Title: Protein changes in ATP5F1B-knockout versus wild-type human HEK293 cells [1-210 of 1265]

ATP5F1B encodes the beta subunit of the F1 part of mitochondrial ATP synthase, which carries the catalytic sites that make ATP. Without it the enzyme cannot assemble, and cells rely on glycolysis for energy. Knockout and parental HEK293 cells were grown in uridine-supplemented medium and compared as whole-cell proteomes.

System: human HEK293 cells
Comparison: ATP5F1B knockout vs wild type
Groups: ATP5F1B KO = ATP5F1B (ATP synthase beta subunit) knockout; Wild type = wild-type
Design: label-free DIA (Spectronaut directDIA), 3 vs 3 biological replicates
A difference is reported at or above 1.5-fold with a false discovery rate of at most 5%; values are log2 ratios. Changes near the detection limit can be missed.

Of 7110 proteins compared, 696 were higher and 569 lower in “ATP5F1B KO” than in “Wild type”.

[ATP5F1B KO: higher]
Filamin-C (FLNC): +4.7, 3/3 agree, q=6e-08; Heat shock protein beta-1 (HSPB1): +4.7, 3/3 agree, q=2e-06; Cysteine and glycine-rich protein 1 (CSRP1): +3.8, 3/3 agree, q=2e-08; Annexin A1 (ANXA1): +3.7, 3/3 agree, q=8e-07; Macrophage-capping protein (CAPG): +3.0, 3/3 agree, q=2e-06; CD44 antigen (CD44): +3.0, 3/3 agree, q=7e-07; Tropomyosin alpha-1 chain (TPM1): +2.8, 3/3 agree, q=4e-07; Nestin (NES): +2.8, 3/3 agree, q=9e-08; Four and a half LIM domains protein 2 (FHL2): +2.6, 3/3 agree, q=2e-05; Phostensin (PPP1R18): +2.5, 3/3 agree, q=1e-07; Nexilin (NEXN): +2.5, 3/3 agree, q=2e-06; Filamin-A (FLNA): +2.4, 3/3 agree, q=1e-06; Annexin A3 (ANXA3): +2.3, 3/3 agree, q=1e-06; PDZ and LIM domain protein 7 (PDLIM7): +2.3, 3/3 agree, q=8e-08; Tyrosine-protein kinase Fer (FER): +2.3, 3/3 agree, q=0.0001; Integrin alpha-3 (ITGA3): +2.2, 3/3 agree, q=2e-05; Transforming growth factor beta-1 proprotein (TGFB1): +2.2, 3/3 agree, q=0.0001; Caldesmon (CALD1): +2.2, 3/3 agree, q=5e-08; Argininosuccinate synthase (ASS1): +2.1, 3/3 agree, q=0.0001; Solute carrier family 2, facilitated glucose transporter member 3 (SLC2A3): +2.1, 3/3 agree, q=2e-06; Tropomyosin beta chain (TPM2): +2.1, 3/3 agree, q=1e-06; LIM domain only protein 7 (LMO7): +2.0, 3/3 agree, q=8e-07; Serine dehydratase-like (SDSL): +2.0, 3/3 agree, q=2e-06; Neurogenic locus notch homolog protein 3 (NOTCH3): +2.0, 3/3 agree, q=2e-05; Endoplasmic reticulum aminopeptidase 2 (ERAP2): +2.0, 3/3 agree, q=1e-06; Fibronectin (FN1): +2.0, 3/3 agree, q=7e-05; Keratin, type I cytoskeletal 18 (KRT18): +2.0, 3/3 agree, q=1e-05; Retinoic acid-induced protein 3 (GPRC5A): +2.0, 3/3 agree, q=9e-07.
Tubulin alpha-4A chain (TUBA4A): +2.0, 3/3 agree, q=1e-05; Epiplakin (EPPK1): +2.0, 3/3 agree, q=3e-06; Protein S100-A10 (S100A10): +2.0, 3/3 agree, q=2e-06; Calponin-2 (CNN2): +1.9, 3/3 agree, q=4e-06; Gelsolin (GSN): +1.9, 3/3 agree, q=2e-06; Keratin, type II cytoskeletal 8 (KRT8): +1.9, 3/3 agree, q=1e-05; Cyclic AMP-dependent transcription factor ATF-3 (ATF3): +1.9, 3/3 agree, q=7e-07; Cytochrome P450 2S1 (CYP2S1): +1.9, 3/3 agree, q=1e-06; Annexin A2 (ANXA2): +1.8, 3/3 agree, q=3e-06; Transcription elongation factor A protein-like 3 (TCEAL3): +1.8, 3/3 agree, q=3e-05; Heme oxygenase 1 (HMOX1): +1.8, 3/3 agree, q=1e-05; 14-3-3 protein sigma (SFN): +1.8, 3/3 agree, q=0.0001; Cysteine and glycine-rich protein 2 (CSRP2): +1.7, 3/3 agree, q=8e-07; Protein S100-A13 (S100A13): +1.7, 3/3 agree, q=0.0002; Vimentin (VIM): +1.7, 3/3 agree, q=8e-07; Zyxin (ZYX): +1.7, 3/3 agree, q=1e-05; Protein S100-A11 (S100A11): +1.7, 3/3 agree, q=3e-07; Sialate O-acetylesterase (SIAE): +1.7, 3/3 agree, q=2e-05; MICOS complex subunit MIC27 (APOOL): +1.7, 3/3 agree, q=7e-07; Sulfotransferase 1A1 (SULT1A1): +1.7, 3/3 agree, q=1e-05; Cellular retinoic acid-binding protein 1 (CRABP1): +1.7, 3/3 agree, q=0.0002; Kunitz-type protease inhibitor 1 (SPINT1): +1.7, 3/3 agree, q=4e-05; Sickle tail protein homolog (KIAA1217): +1.7, 3/3 agree, q=4e-05; Very long-chain specific acyl-CoA dehydrogenase, mitochondrial (ACADVL): +1.6, 3/3 agree, q=4e-06; Interleukin-1 receptor accessory protein (IL1RAP): +1.6, 3/3 agree, q=4e-05; PDZ and LIM domain protein 3 (PDLIM3): +1.6, 3/3 agree, q=1e-06; Unconventional myosin-Vb (MYO5B): +1.6, 3/3 agree, q=4e-06; Mammalian ependymin-related protein 1 (EPDR1): +1.6, 3/3 agree, q=3e-06.
Integrin alpha-1 (ITGA1): +1.6, 3/3 agree, q=9e-06; Protein S100-A12 (S100A12): +1.6, 3/3 agree, q=0.003; Selenoprotein H (SELENOH): +1.6, 3/3 agree, q=9e-05; CD109 antigen (CD109): +1.6, 3/3 agree, q=7e-06; Retinoid-binding protein 7 (RBP7): +1.6, 3/3 agree, q=5e-05; Elongation factor 1-alpha 2 (EEF1A2): +1.6, 3/3 agree, q=6e-06; Kinesin light chain 3 (KLC3): +1.5, 3/3 agree, q=1e-05; Tropomyosin alpha-4 chain (TPM4): +1.5, 3/3 agree, q=1e-06; Integrin alpha-V (ITGAV): +1.5, 3/3 agree, q=2e-06; Bax inhibitor 1 (TMBIM6): +1.5, 3/3 agree, q=2e-06; Protein LBH (LBH): +1.5, 3/3 agree, q=5e-05.

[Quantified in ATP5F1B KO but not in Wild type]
Transgelin (TAGLN): 3/3 replicates; CCN family member 2 (CCN2): 3/3 replicates; CCN family member 1 (CCN1): 3/3 replicates; Filamin-binding LIM protein 1 (FBLIM1): 3/3 replicates; Epidermal growth factor receptor kinase substrate 8-like protein 2 (EPS8L2): 3/3 replicates; HLA class II histocompatibility antigen, DRB1 beta chain (HLA-DRB1): 3/3 replicates; Transmembrane glycoprotein NMB (GPNMB): 3/3 replicates; Microtubule-associated protein 2 (MAP2): 3/3 replicates; Ena/VASP-like protein (EVL): 3/3 replicates; Uridine phosphorylase 1 (UPP1): 3/3 replicates; C-type mannose receptor 2 (MRC2): 3/3 replicates; Diacylglycerol kinase alpha (DGKA): 3/3 replicates; Histamine N-methyltransferase (HNMT): 3/3 replicates; Insulin receptor substrate 1 (IRS1): 3/3 replicates; Cholinesterase (BCHE): 3/3 replicates; Insulin-like growth factor-binding protein 7 (IGFBP7): 3/3 replicates; Myoferlin (MYOF): 3/3 replicates; [F-actin]-monooxygenase MICAL1 (MICAL1): 3/3 replicates; Major facilitator superfamily domain-containing protein 12 (MFSD12): 3/3 replicates; Periplakin (PPL): 3/3 replicates; Ferroptosis suppressor protein 1 (AIFM2): 3/3 replicates; Aldo-keto reductase family 1 member C2 (AKR1C2/AKR1C1): 3/3 replicates; DnaJ homolog subfamily C member 15 (DNAJC15): 3/3 replicates; DNA dC->dU-editing enzyme APOBEC-3B (APOBEC3B): 3/3 replicates; Microtubule-associated protein 1A (MAP1A): 3/3 replicates; Beta/gamma crystallin domain-containing protein 1 (CRYBG1): 3/3 replicates; Laminin subunit beta-3 (LAMB3): 3/3 replicates; Interferon-induced 35 kDa protein (IFI35): 3/3 replicates; Reticulon-2 (RTN2): 3/3 replicates; Cyclic GMP-AMP phosphodiesterase SMPDL3A (SMPDL3A): 3/3 replicates.
Zinc finger protein 185 (ZNF185): 3/3 replicates; Cytochrome P450 2U1 (CYP2U1): 3/3 replicates; Filamin-A-interacting protein 1 (FILIP1): 3/3 replicates; Quinone oxidoreductase PIG3 (TP53I3): 3/3 replicates; Phospholipase B-like 1 (PLBD1): 3/3 replicates; N-myc-interactor (NMI): 3/3 replicates; Synaptogyrin-3 (SYNGR3): 3/3 replicates; PDZ and LIM domain protein 2 (PDLIM2): 3/3 replicates; MANSC domain-containing protein 1 (MANSC1): 3/3 replicates; Sarcoplasmic/endoplasmic reticulum calcium ATPase 3 (ATP2A3): 3/3 replicates; Smoothelin (SMTN): 3/3 replicates; Sortilin-related receptor (SORL1): 3/3 replicates; Integrin beta-4 (ITGB4): 3/3 replicates; Calcium homeostasis modulator protein 5 (CALHM5): 3/3 replicates; Adenylate cyclase type 6 (ADCY6): 3/3 replicates; Sorting nexin-33 (SNX33): 3/3 replicates; CUB domain-containing protein 1 (CDCP1): 3/3 replicates; Ephrin-B3 (EFNB3): 3/3 replicates; Tenascin (TNC): 3/3 replicates; Calponin-1 (CNN1): 3/3 replicates; Transmembrane protein 128 (TMEM128): 3/3 replicates; Claudin-3 (CLDN3): 3/3 replicates; MICAL-like protein 2 (MICALL2): 3/3 replicates; Sterile alpha motif domain-containing protein 9 (SAMD9): 3/3 replicates; Protein phosphatase Slingshot homolog 3 (SSH3): 3/3 replicates; Integrin beta-3 (ITGB3): 3/3 replicates; DnaJ homolog subfamily B member 2 (DNAJB2): 3/3 replicates; DENN domain-containing protein 5B (DENND5B): 3/3 replicates; Calpain-5 (CAPN5): 3/3 replicates; Collagen alpha-1(V) chain (COL5A1): 3/3 replicates.
Protein NOXP20 (FAM114A1): 3/3 replicates; Iduronate 2-sulfatase (IDS): 3/3 replicates; Major vault protein (MVP): 3/3 replicates; Gasdermin-E (GSDME): 3/3 replicates; HLA class II histocompatibility antigen, DP alpha 1 chain (HLA-DPA1): 3/3 replicates; Cold shock domain-containing protein C2 (CSDC2): 3/3 replicates; Chondroitin sulfate proteoglycan 4 (CSPG4): 3/3 replicates.

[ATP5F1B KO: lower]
ATP synthase peripheral stalk subunit OSCP, mitochondrial (ATP5PO): -7.5, 3/3 agree, q=2e-08; ATP synthase F(1) complex subunit beta, mitochondrial (ATP5F1B): -7.3, 3/3 agree, q=2e-11; ATP synthase peripheral stalk subunit b, mitochondrial (ATP5PB): -5.2, 3/3 agree, q=3e-08; ATP synthase F(1) complex subunit alpha, mitochondrial (ATP5F1A): -5.0, 3/3 agree, q=3e-08; ATP synthase peripheral stalk subunit F6, mitochondrial (ATP5PF): -4.6, 3/3 agree, q=2e-09; ATP synthase peripheral stalk subunit d, mitochondrial (ATP5PD): -4.5, 3/3 agree, q=4e-05; ATP synthase F(0) complex subunit f, mitochondrial (ATP5MF): -4.3, 3/3 agree, q=7e-09; NADH dehydrogenase [ubiquinone] 1 alpha subcomplex subunit 7 (NDUFA7): -4.0, 3/3 agree, q=5e-07; Carbonic anhydrase 2 (CA2): -3.5, 3/3 agree, q=8e-08; ATP synthase F(0) complex subunit g, mitochondrial (ATP5MG): -3.4, 3/3 agree, q=4e-09; Cytochrome c oxidase subunit 6A1, mitochondrial (COX6A1): -3.4, 3/3 agree, q=7e-07; Cytochrome c oxidase subunit 3 (MT-CO3): -3.4, 3/3 agree, q=2e-06; Cytochrome c oxidase subunit 2 (MT-CO2): -3.3, 3/3 agree, q=2e-08; NADH dehydrogenase [ubiquinone] iron-sulfur protein 4, mitochondrial (NDUFS4): -3.3, 3/3 agree, q=3e-08; NADH dehydrogenase [ubiquinone] 1 alpha subcomplex subunit 12 (NDUFA12): -3.0, 3/3 agree, q=1e-07; Cytochrome c oxidase subunit NDUFA4 (NDUFA4): -3.0, 3/3 agree, q=2e-08.
Cytochrome c oxidase subunit 7C, mitochondrial (COX7C): -2.9, 3/3 agree, q=2e-08; NADH dehydrogenase [ubiquinone] 1 beta subcomplex subunit 8, mitochondrial (NDUFB8): -2.9, 3/3 agree, q=2e-08; NADH dehydrogenase [ubiquinone] flavoprotein 3, mitochondrial (NDUFV3): -2.9, 3/3 agree, q=1e-07; NADH dehydrogenase [ubiquinone] 1 beta subcomplex subunit 9 (NDUFB9): -2.8, 3/3 agree, q=3e-08; Stearoyl-CoA desaturase (SCD): -2.8, 3/3 agree, q=3e-08; ATP synthase F(0) complex subunit e, mitochondrial (ATP5ME): -2.8, 3/3 agree, q=5e-08; NADH dehydrogenase [ubiquinone] 1 beta subcomplex subunit 4 (NDUFB4): -2.7, 3/3 agree, q=8e-07; Cytochrome c oxidase subunit 7A2, mitochondrial (COX7A2): -2.7, 3/3 agree, q=3e-08; Cytochrome c oxidase subunit 5B, mitochondrial (COX5B): -2.7, 3/3 agree, q=2e-08; Cytochrome c oxidase subunit 6C (COX6C): -2.6, 3/3 agree, q=7e-08; NADH dehydrogenase [ubiquinone] iron-sulfur protein 6, mitochondrial (NDUFS6): -2.5, 3/3 agree, q=5e-07; POU domain, class 3, transcription factor 2 (POU3F2): -2.5, 3/3 agree, q=9e-06; NADH-ubiquinone oxidoreductase 75 kDa subunit, mitochondrial (NDUFS1): -2.3, 3/3 agree, q=2e-07; NADH dehydrogenase [ubiquinone] flavoprotein 1, mitochondrial (NDUFV1): -2.3, 3/3 agree, q=2e-07; ATP synthase F(1) complex subunit delta, mitochondrial (ATP5F1D): -2.3, 3/3 agree, q=8e-08; NADH-ubiquinone oxidoreductase chain 2 (MT-ND2): -2.3, 2/2 agree, q=6e-07.
NADH-ubiquinone oxidoreductase chain 1 (MT-ND1): -2.3, 3/3 agree, q=6e-07; Glypican-3 (GPC3): -2.3, 3/3 agree, q=0.0002; Protein NDRG1 (NDRG1): -2.2, 3/3 agree, q=4e-07; Chondroitin sulfate synthase 3 (CHSY3): -2.2, 2/2 agree, q=9e-05; Ski oncogene (SKI): -2.1, 2/2 agree, q=0.0002; NADH dehydrogenase [ubiquinone] 1 alpha subcomplex subunit 10, mitochondrial (NDUFA10): -2.1, 3/3 agree, q=2e-07; NADH dehydrogenase [ubiquinone] 1 beta subcomplex subunit 7 (NDUFB7): -2.1, 2/2 agree, q=6e-06; NADH dehydrogenase [ubiquinone] iron-sulfur protein 5 (NDUFS5): -2.0, 3/3 agree, q=6e-07; 3-oxoacyl-[acyl-carrier-protein] synthase, mitochondrial (OXSM): -2.0, 2/2 agree, q=0.01; NADH dehydrogenase [ubiquinone] flavoprotein 2, mitochondrial (NDUFV2): -2.0, 3/3 agree, q=5e-07; G1/S-specific cyclin-E1 (CCNE1): -1.9, 2/2 agree, q=0.002; rRNA methyltransferase 2, mitochondrial (MRM2): -1.9, 3/3 agree, q=4e-05; Probable ATP-dependent RNA helicase DDX28 (DDX28): -1.9, 3/3 agree, q=1e-06; NADH dehydrogenase [ubiquinone] 1 subunit C2 (NDUFC2): -1.8, 3/3 agree, q=4e-06; NADH dehydrogenase [ubiquinone] 1 beta subcomplex subunit 1 (NDUFB1): -1.8, 3/3 agree, q=2e-05; NADH dehydrogenase [ubiquinone] 1 alpha subcomplex subunit 6 (NDUFA6): -1.8, 3/3 agree, q=1e-06.
Excitatory amino acid transporter 1 (SLC1A3): -1.8, 3/3 agree, q=5e-05; Homeobox protein Nkx-2.4 (NKX2-4): -1.8, 3/3 agree, q=5e-05; Phospholipid phosphatase 3 (PLPP3): -1.8, 3/3 agree, q=0.0008; Mitochondrial genome maintenance exonuclease 1 (MGME1): -1.8, 3/3 agree, q=1e-05; ATP synthase F(1) complex subunit gamma, mitochondrial (ATP5F1C): -1.8, 3/3 agree, q=7e-06; POU domain, class 3, transcription factor 3 (POU3F3): -1.8, 2/2 agree, q=0.0003; Angiomotin (AMOT): -1.7, 3/3 agree, q=0.0002; Large ribosomal subunit protein mL52 (MRPL52): -1.7, 3/3 agree, q=1e-05; NADH dehydrogenase [ubiquinone] 1 alpha subcomplex subunit 2 (NDUFA2): -1.7, 3/3 agree, q=2e-06; NADH dehydrogenase [ubiquinone] 1 subunit C1, mitochondrial (NDUFC1): -1.7, 3/3 agree, q=2e-06; GTPase Era, mitochondrial (ERAL1): -1.7, 3/3 agree, q=9e-05; NADH dehydrogenase [ubiquinone] 1 alpha subcomplex subunit 13 (NDUFA13): -1.7, 3/3 agree, q=3e-05; GTP-binding protein 10 (GTPBP10): -1.6, 3/3 agree, q=1e-05; E3 ubiquitin-protein ligase RNF168 (RNF168): -1.6, 3/3 agree, q=0.0002; Acyl-CoA 6-desaturase (FADS2): -1.6, 3/3 agree, q=1e-05; Thiosulfate sulfurtransferase (TST): -1.6, 3/3 agree, q=2e-06.
Endonuclease III-like protein 1 (NTHL1): -1.5, 3/3 agree, q=0.0003; Pyrroline-5-carboxylate reductase 1, mitochondrial (PYCR1): -1.5, 3/3 agree, q=1e-05; Protein THEM6 (THEM6): -1.5, 3/3 agree, q=2e-05.

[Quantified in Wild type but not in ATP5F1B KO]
ATP synthase F(0) complex subunit 8 (MT-ATP8): 3/3 replicates; NADH-ubiquinone oxidoreductase chain 5 (MT-ND5): 3/3 replicates; FAD-dependent oxidoreductase domain-containing protein 2 (FOXRED2): 3/3 replicates; EP300-interacting inhibitor of differentiation 2 (EID2): 3/3 replicates; Mitogen-activated protein kinase 13 (MAPK13): 3/3 replicates; Microfibril-associated glycoprotein 3 (MFAP3): 3/3 replicates; Transcription termination factor 2, mitochondrial (MTERF2): 3/3 replicates; Neurofilament medium polypeptide (NEFM): 3/3 replicates; Homeobox protein Hox-A13 (HOXA13): 3/3 replicates.

ATP synthase subunits fall between 7- and 177-fold. Complex I and complex IV subunits and the desaturase SCD also drop several-fold. On the rising side are actin-binding and contractile proteins (FLNC, TPM1, TPM2, CALD1, TAGLN, CSRP1) together with FN1, TGFB1, CCN1 and CCN2, a cytoskeletal and matrix program. The knockout is a single clone, so clone-specific differences cannot be excluded.